Ant2 knockout versus wild-type CD8 T cells from mouse spleen

Ant2 (encoded by Slc25a5) is an inner mitochondrial membrane carrier that exchanges ADP for ATP between mitochondria and cytoplasm, and so supports oxidative phosphorylation and NAD+ regeneration. Mice lacking Ant2 only in T cells were generated, and CD8 T cells from their spleens were compared with those from wild-type mice by label-free proteomics. Contrary to the expectation that impairing this carrier would weaken T cells, the study found that Ant2-deficient naive T cells are more readily activated and show stronger proliferation and effector function, with a metabolic state resembling that of activated T cells.

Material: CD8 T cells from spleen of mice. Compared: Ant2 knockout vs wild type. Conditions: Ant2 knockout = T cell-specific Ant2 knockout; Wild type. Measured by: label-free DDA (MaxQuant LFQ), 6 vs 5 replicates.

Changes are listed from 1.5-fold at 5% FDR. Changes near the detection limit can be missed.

Of 3639 proteins tested, 197 were higher and 167 lower in “Ant2 knockout” than in “Wild type”.

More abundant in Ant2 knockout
Dph2 [Q9CR25]: 2.2x, 4/4 agree; Tomm22 [Q9CPQ3]: 1.9x, 6/6 agree; Soat1 [Q61263]: 1.9x, 3/3 agree; Blvrb [Q923D2]: 1.7x, 6/6 agree; Slc7a5 [Q9Z127]: 1.7x, 5/6 agree; Runx1 [Q03347]: 1.7x, 6/6 agree; Atp5me [Q06185]: 1.6x, 6/6 agree; Hagh [Q99KB8]: 1.6x, 6/6 agree; Anxa2 [P07356]: 1.6x, 6/6 agree; Xpnpep3 [B7ZMP1]: 1.6x, 6/6 agree; Hmga1 [P17095]: 1.6x, 6/6 agree; Lamp1 [P11438]: 1.6x, 6/6 agree; Txn2 [P97493]: 1.6x, 6/6 agree; Erh [P84089]: 1.5x, 6/6 agree; Fam107b [Q3TGF2]: 1.5x, 6/6 agree; Magt1 [Q9CQY5]: 1.5x, 6/6 agree; Creg1 [O88668]: 1.5x, 6/6 agree; Emc7 [Q9EP72]: 1.5x, 6/6 agree; Asah1 [Q9WV54]: 1.5x, 6/6 agree.

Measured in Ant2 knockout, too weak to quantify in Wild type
Fau [P62862]: 6/6 replicates; Ndufa13 [Q9ERS2]: 6/6 replicates; Zyg11b [Q3UFS0]: 5/6 replicates; Bola2 [Q8BGS2]: 5/6 replicates; Rasa1 [Q91YX7]: 6/6 replicates; Mns1 [Q61884]: 5/6 replicates; Dbi [P31786]: 6/6 replicates; Cstb [Q62426]: 6/6 replicates; Rnaset2b/Rnaset2a [C0HKG6]: 6/6 replicates; Ggct [Q9D7X8]: 6/6 replicates; Ssu72 [Q9CY97]: 6/6 replicates; Tubb1 [A2AQ07]: 6/6 replicates; Pdap1 [Q3UHX2]: 6/6 replicates.
Bcap31 [Q61335]: 6/6 replicates; Ncbp2 [Q9CQ49]: 6/6 replicates; Hdac7 [Q8C2B3]: 6/6 replicates; Uqcrh [P99028]: 6/6 replicates; Mrrf [Q9D6S7]: 6/6 replicates; Cept1 [Q8BGS7]: 6/6 replicates; Tfam [P40630]: 6/6 replicates; Syne2 [Q6ZWQ0]: 5/6 replicates; Cnpy2 [Q9QXT0]: 5/6 replicates; Galnt1 [O08912]: 6/6 replicates; Vsir [Q9D659]: 6/6 replicates; Nr2c2 [P49117]: 6/6 replicates; Mrps25 [Q9D125]: 5/6 replicates.
Taf4 [A0A2I3BPN6]: 6/6 replicates; Tamm41 [Q3TUH1]: 6/6 replicates; Rpp40 [Q8R1F9]: 6/6 replicates; Cenpc [P49452]: 6/6 replicates; Trappc2l [Q9JME7]: 6/6 replicates; Iba57 [Q8CAK1]: 6/6 replicates; Faim [Q9WUD8]: 6/6 replicates; Nelfcd [Q922L6]: 6/6 replicates; Pgrmc1 [O55022]: 5/6 replicates; Ehd4 [Q9EQP2]: 6/6 replicates; Scamp2 [Q9ERN0]: 6/6 replicates; Cdkn1b [P46414]: 6/6 replicates; Clns1a [Q61189]: 6/6 replicates.
Gpx3 [P46412]: 6/6 replicates; Siae [P70665]: 6/6 replicates; Dhcr7 [O88455]: 6/6 replicates; Taf8 [Q9EQH4]: 6/6 replicates; Urb2 [E9Q7L1]: 6/6 replicates; Pold3 [Q9EQ28]: 5/6 replicates; Arpc5l [Q9D898]: 5/6 replicates; Nsmce4a [G3XA30]: 5/6 replicates; Ndufc2 [Q9CQ54]: 6/6 replicates; Scyl2 [Q8CFE4]: 6/6 replicates; Zmym2 [Q9CU65]: 6/6 replicates; Mettl7a1 [Q5K4Q9]: 5/6 replicates; Timm29 [Q8BGX2]: 6/6 replicates.
Hint2 [Q9D0S9]: 5/6 replicates; Mrpl45 [Q9D0Q7]: 6/6 replicates; Emc8 [O70378]: 5/6 replicates; Isca2 [Q9DCB8]: 5/6 replicates; Fam3c [Q91VU0]: 5/6 replicates; Arfgef2 [A2A5R2]: 6/6 replicates; Znf740 [Q6NZQ6]: 6/6 replicates; Wdr44 [Q6NVE8]: 6/6 replicates; Arpc1a [Q9R0Q6]: 6/6 replicates; Kdsr [Q6GV12]: 6/6 replicates; Cdc16 [Q8R349]: 6/6 replicates; Lman1 [Q9D0F3]: 6/6 replicates; Syk [P48025]: 6/6 replicates.
Clta [O08585]: 5/6 replicates; Hikeshi [Q9DD02]: 6/6 replicates; Mrpl21 [Q9D1N9]: 6/6 replicates; Tgm2 [P21981]: 6/6 replicates; Rpap3 [Q9D706]: 5/6 replicates; Ube2g2 [P60605]: 6/6 replicates; Znf800 [Q0VEE6]: 6/6 replicates; Zfp512b [B7ZCR6]: 6/6 replicates; Gnl3l [Q6PGG6]: 6/6 replicates; Tsen34 [Q8BMZ5]: 6/6 replicates; Napg [Q9CWZ7]: 6/6 replicates; Ythdf2 [Q91YT7]: 6/6 replicates; Ifit1bl1 [E9PXF7]: 6/6 replicates.
Mrpl38 [Q8K2M0]: 5/6 replicates; Rab6b [P61294]: 5/6 replicates; Ndufa5 [Q9CPP6]: 5/6 replicates; Cdk7 [Q03147]: 6/6 replicates; Pdcl3 [Q8BVF2]: 6/6 replicates; Hgs [Q99LI8]: 6/6 replicates; Cggbp1 [Q8BHG9]: 5/6 replicates; Abhd16a [Q9Z1Q2]: 6/6 replicates; Gsto1 [O09131]: 5/6 replicates; Abi1 [Q8CBW3]: 5/6 replicates; Utrn [E9Q6R7]: 6/6 replicates; Frmd8 [Q3UFK8]: 6/6 replicates; Agfg2 [Q80WC7]: 6/6 replicates.
Tbpl1 [P62340]: 6/6 replicates; Trmt11 [Q9CWH5]: 6/6 replicates; Arfip1 [G5E8V9]: 6/6 replicates; Fam76b [Q80XP8]: 6/6 replicates; H2-Q8 [P14430]: 5/6 replicates; Rflnb [Q5SVD0]: 5/6 replicates; Otulin [Q3UCV8]: 5/6 replicates; Cutc [Q9D8X1]: 6/6 replicates; Icam2 [P35330]: 5/6 replicates; Surf2 [P09926]: 6/6 replicates; Ndrg1 [Q62433]: 5/6 replicates; Usf2 [Q64705]: 5/6 replicates; Poldip2 [Q91VA6]: 6/6 replicates.
Ranbp10 [Q6VN19]: 5/6 replicates; Tmem167a [Q9CR64]: 6/6 replicates; Pou2f1/Pou2f3 [P25425]: 6/6 replicates; Mrpl22 [Q8BU88]: 6/6 replicates; Nemp1 [Q6ZQE4]: 6/6 replicates; Anapc4 [Q91W96]: 6/6 replicates; Cd226 [Q8K4F0]: 5/6 replicates; Nln [Q91YP2]: 6/6 replicates; Ano10 [Q8BH79]: 5/6 replicates; Foxred1 [Q3TQB2]: 6/6 replicates; Triobp [Q99KW3]: 6/6 replicates; Mrpl24 [Q9CQ06]: 6/6 replicates; Pop5 [Q9DB28]: 5/6 replicates.
Synj2bp [Q9D6K5]: 6/6 replicates; Dnajb4 [Q9D832]: 6/6 replicates; Aftph [Q80WT5]: 6/6 replicates; Uckl1 [Q91YL3]: 6/6 replicates; Itga4 [Q00651]: 6/6 replicates; Golga3 [P55937]: 6/6 replicates; Clptm1 [Q8VBZ3]: 6/6 replicates; Fn3krp [Q8K274]: 6/6 replicates; Ifit3 [Q64345]: 6/6 replicates; Icam1 [Q922B3]: 6/6 replicates; Gtf3c3 [Q3TMP1]: 5/6 replicates; Noa1 [Q9JJG9]: 6/6 replicates; C2cd5 [Q7TPS5]: 6/6 replicates.
Wac [Q924H7]: 5/6 replicates; Rfc3 [Q8R323]: 6/6 replicates; Synrg [Q5SV85]: 6/6 replicates; Rabggta [Q9JHK4]: 6/6 replicates; Uqcc1 [Q9CWU6]: 5/6 replicates; Sumf2 [Q8BPG6]: 5/6 replicates; Creld2 [Q9CYA0]: 6/6 replicates; Hk2 [O08528]: 6/6 replicates; Selenbp2/Selenbp1 [Q63836]: 5/6 replicates; Rab9a [Q9R0M6]: 5/6 replicates; Kdm1b [Q8CIG3]: 5/6 replicates; Tnpo2 [Q99LG2]: 6/6 replicates; Mgat1 [P27808]: 6/6 replicates.
Nme7 [Q9QXL8]: 6/6 replicates; Med12 [A2AGH6]: 6/6 replicates; Ttc33 [Q9D6K7]: 6/6 replicates; Mad2l1 [Q9Z1B5]: 6/6 replicates; Mrpl14 [Q9D1I6]: 6/6 replicates; Gclc [P97494]: 6/6 replicates; Mapkapk2 [P49138]: 6/6 replicates; Yju2 [Q9D6J3]: 6/6 replicates; Kansl3 [A2RSY1]: 6/6 replicates; Tapt1 [Q4VBD2]: 6/6 replicates; Itga6 [Q61739]: 5/6 replicates; Eomes [O54839]: 5/6 replicates; Brd8 [Q8R3B7]: 5/6 replicates.
Ddb2 [Q99J79]: 5/6 replicates; Csnk1d [Q9DC28]: 6/6 replicates; Pdp2 [Q504M2]: 5/6 replicates; Tor1a [Q9ER39]: 6/6 replicates; Zw10 [O54692]: 6/6 replicates; Tsg101 [Q61187]: 5/6 replicates; Mettl14 [Q3UIK4]: 6/6 replicates; Rab27b [Q99P58]: 5/6 replicates; Brap [Q99MP8]: 6/6 replicates; Cyb5r4 [Q3TDX8]: 5/6 replicates; Arl14ep [Q8BIX3]: 5/6 replicates; Znf131 [Q8K3J5]: 5/6 replicates; Vps39 [Q8R5L3]: 6/6 replicates.
Gle1 [Q8R322]: 5/6 replicates; Acsl1 [P41216]: 6/6 replicates; Cd9 [P40240]: 5/6 replicates; RTRAF [Q9CQE8]: 6/6 replicates; rp9 [P97762]: 5/6 replicates; Orc4 [O88708]: 6/6 replicates; Ehbp1l1 [Q99MS7]: 5/6 replicates; Zer1 [Q80ZJ6]: 6/6 replicates; Smpd2 [O70572]: 5/6 replicates.

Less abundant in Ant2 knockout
Rbmx2 [Q8R0F5]: 2.4x, 5/5 agree; Acad8 [Q9D7B6]: 1.7x, 5/5 agree; Rnaseh2c [Q9CQ18]: 1.7x, 6/6 agree; Urb1 [Q571H0]: 1.6x, 6/6 agree; Heca [Q3V1N5]: 1.6x, 5/5 agree; Thumpd2 [Q9CZB3]: 1.6x, 6/6 agree; Nqo2 [Q9JI75]: 1.6x, 2/2 agree; Kmt2d [Q6PDK2]: 1.6x, 6/6 agree; Mettl13 [Q91YR5]: 1.5x, 6/6 agree.

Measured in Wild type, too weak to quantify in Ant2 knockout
Rps6ka4 [Q9Z2B9]: 4/5 replicates; 2210010C04Rik [Q9D7Y7]: 5/5 replicates; Jpt1 [P97825]: 5/5 replicates; Stx8 [O88983]: 5/5 replicates; Czib [Q8BHG2]: 5/5 replicates; Cfap20 [Q8BTU1]: 5/5 replicates; Rnf113a2 [Q14B01]: 5/5 replicates; Vps26a [P40336]: 4/5 replicates; Mak16 [Q8BGS0]: 5/5 replicates; Keap1 [Q9Z2X8]: 5/5 replicates; Emc3 [Q99KI3]: 5/5 replicates; Ctsl [P06797]: 5/5 replicates; Adi1 [Q99JT9]: 5/5 replicates; Fubp3 [A2AJ72]: 5/5 replicates; Map2k4 [P47809]: 5/5 replicates; Atp1b1 [P14094]: 5/5 replicates; Eno3 [P21550]: 5/5 replicates; Irf9 [Q61179]: 5/5 replicates; Txnl4a [P83877]: 5/5 replicates; Grap [Q9CX99]: 5/5 replicates; Cxxc1 [Q9CWW7]: 5/5 replicates; Sh2d2a [Q9QXK9]: 4/5 replicates.
Ubl5 [Q9EPV8]: 5/5 replicates; Lmf2 [Q8C3X8]: 4/5 replicates; Nol12 [Q8BG17]: 5/5 replicates; Ctsw [P56203]: 5/5 replicates; Mcpt4 [P21812]: 5/5 replicates; Pcnt [P48725]: 5/5 replicates; Snrpc [Q62241]: 4/5 replicates; Phf23 [Q8BSN5]: 5/5 replicates; Ciapin1 [Q8WTY4]: 4/5 replicates; Txndc12 [Q9CQU0]: 5/5 replicates; Tbc1d2b [Q3U0J8]: 5/5 replicates; Clpp [O88696]: 4/5 replicates; Mrps22 [Q9CXW2]: 5/5 replicates; Zfp82/Zfp14 [Q6P9Y7]: 5/5 replicates; Cryzl1 [Q921W4]: 4/5 replicates; Abcd1 [P48410]: 4/5 replicates; Tex264 [E9Q137]: 5/5 replicates; Plcl2 [Q8K394]: 5/5 replicates; Map4k4 [P97820]: 5/5 replicates; Rel [P15307]: 5/5 replicates; Rbbp9 [O88851]: 5/5 replicates; Arb2a [Q3TNH5]: 5/5 replicates.
Zhx2 [Q8C0C0]: 4/5 replicates; Wdr48 [Q8BH57]: 4/5 replicates; Ahcyl1 [Q80SW1]: 5/5 replicates; Rrp15 [Q9CYX7]: 5/5 replicates; Bcas3 [Q8CCN5]: 4/5 replicates; Senp3 [Q9EP97]: 5/5 replicates; Atxn10 [P28658]: 5/5 replicates; Pola1 [P33609]: 5/5 replicates; Pom121 [Q8K3Z9]: 4/5 replicates; Ttc1 [Q91Z38]: 5/5 replicates; Slc1a5 [P51912]: 5/5 replicates; Gm21992 [F7BGR7]: 5/5 replicates; Tbp/Tbpl2 [P29037]: 5/5 replicates; Sorl1 [O88307]: 4/5 replicates; Cnot10 [Q8BH15]: 5/5 replicates; Thg1l [Q9CY52]: 5/5 replicates; Phf8 [Q80TJ7]: 5/5 replicates; Suds3 [Q8BR65]: 5/5 replicates; Tpte [Q91X01]: 5/5 replicates; Lpcat3 [Q91V01]: 4/5 replicates; Snap23 [O09044]: 5/5 replicates; Ccnh [Q61458]: 4/5 replicates.
Nemf [Q8CCP0]: 5/5 replicates; Uprt [B1AVZ0]: 4/5 replicates; Nsrp1 [Q5NCR9]: 4/5 replicates; Grsf1 [Q8C5Q4]: 5/5 replicates; Fntb [D3YWJ4]: 4/5 replicates; Dnttip1 [Q99LB0]: 5/5 replicates; Slc2a3 [P32037]: 5/5 replicates; Ing5 [Q9D8Y8]: 5/5 replicates; Ube2e1/Ube2e2/Ube2e3 [P52482]: 4/5 replicates; Mrpl58 [Q8R035]: 5/5 replicates; Pitpnb [P53811]: 5/5 replicates; Mrps17 [Q9CQE3]: 5/5 replicates; Galt [Q03249]: 4/5 replicates; Usp25 [P57080]: 4/5 replicates; Aldh7a1 [Q9DBF1]: 5/5 replicates; Srpk2 [O54781]: 4/5 replicates; Trmt2a [Q8BNV1]: 4/5 replicates; Ear7 [Q923L7]: 4/5 replicates; Ggps1 [Q9WTN0]: 4/5 replicates; Rabl6 [Q5U3K5]: 4/5 replicates; Sdad1 [Q80UZ2]: 4/5 replicates; Rab32 [Q9CZE3]: 4/5 replicates.
Pola2 [P33611]: 5/5 replicates; Itgam [P05555]: 5/5 replicates; Chm [Q9QXG2]: 5/5 replicates; Rab3gap2 [Q8BMG7]: 5/5 replicates; S100a4 [P07091]: 5/5 replicates; Pea15 [Q62048]: 4/5 replicates; Eya3 [P97480]: 5/5 replicates; Glyctk [Q8QZY2]: 5/5 replicates; Lemd3 [Q9WU40]: 5/5 replicates; Ttc5 [Q99LG4]: 5/5 replicates; Chuk [Q60680]: 5/5 replicates; Znf330 [Q922H9]: 4/5 replicates; Kat8 [Q9D1P2]: 5/5 replicates; Wdr73 [Q9CWR1]: 5/5 replicates; Selplg [Q62170]: 5/5 replicates; Elmsan1 [E9Q2I4]: 5/5 replicates; Suv39h1 [O54864]: 4/5 replicates; Nt5c2 [Q3V1L4]: 5/5 replicates; Gabarapl2 [P60521]: 4/5 replicates; Nacc1 [Q7TSZ8]: 4/5 replicates; Tbc1d8b [A3KGB4]: 5/5 replicates; Mrpl15 [Q9CPR5]: 5/5 replicates.
Retreg3 [Q9CQV4]: 5/5 replicates; Atp6v0a2 [P15920]: 4/5 replicates; Smn1 [P97801]: 5/5 replicates; Kif1b [Q60575]: 5/5 replicates; Alkbh3 [Q8K1E6]: 4/5 replicates; Tatdn1 [Q6P8M1]: 4/5 replicates; Rhot2 [Q8JZN7]: 5/5 replicates; Krit1 [Q6S5J6]: 5/5 replicates; Tmem201 [A2A8U2]: 4/5 replicates; Kat6a [Q8BZ21]: 5/5 replicates; Brd3 [Q8K2F0]: 4/5 replicates; Mrpl48 [Q8JZS9]: 4/5 replicates; Timm9 [Q9WV98]: 4/5 replicates; Scyl1 [Q9EQC5]: 5/5 replicates; Pde6d [O55057]: 5/5 replicates; Ppp1r21 [Q3TDD9]: 4/5 replicates; Q922M7 (Ashwin): 4/5 replicates; Glmn [Q8BZM1]: 5/5 replicates; Sema4b [Q62179]: 5/5 replicates; Mpg [Q04841]: 4/5 replicates; Pus10 [Q9D3U0]: 5/5 replicates; Stambpl1 [Q76N33]: 4/5 replicates.
Mtmr3 [Q8K296]: 4/5 replicates; Eipr1 [Q8K0G5]: 4/5 replicates; Aim2 [Q91VJ1]: 5/5 replicates; Tom1 [O88746]: 4/5 replicates; Gzmm [O08643]: 4/5 replicates; Emc2 [Q9CRD2]: 4/5 replicates; Tpst2 [O88856]: 4/5 replicates; Hbs1l [Q5U477]: 4/5 replicates; Sh3glb1 [Q9JK48]: 5/5 replicates; Rwdd4 [Q9CPR1]: 4/5 replicates; Pum2 [Q80U58]: 5/5 replicates; Wdr11 [Q8K1X1]: 5/5 replicates; Smarcal1 [Q8BJL0]: 5/5 replicates; Ergic3 [Q9CQE7]: 4/5 replicates; Actr8 [Q8R2S9]: 4/5 replicates; Snupn [Q80W37]: 4/5 replicates; Ube3c [Q80U95]: 5/5 replicates; Tmco4 [Q91WU4]: 4/5 replicates; Nsmce2 [Q91VT1]: 4/5 replicates; Zfp36l2 [P23949]: 4/5 replicates; Tfdp1 [Q08639]: 5/5 replicates; Anapc7 [Q9WVM3]: 4/5 replicates.
Brat1 [Q8C3R1]: 4/5 replicates; Card6 [E9PWH2]: 5/5 replicates; Timeless [Q9R1X4]: 5/5 replicates; Rai1 [Q61818]: 5/5 replicates.

Several mitochondrial proteins are higher in the knockout cells, including the import receptor TOM22, ATP synthase subunit e, thioredoxin-2 and the complex I subunit NDUFA13. The amino acid transporter Slc7a5, which rises when T cells are activated, is also higher. Ant2 itself is much lower in five of the six knockout samples, but one knockout sample is not reduced and one wild-type sample is equally low, so its decrease falls short of significance. The cells were purified from whole spleen, so small differences in carryover of blood, serum or other leukocytes can affect individual proteins.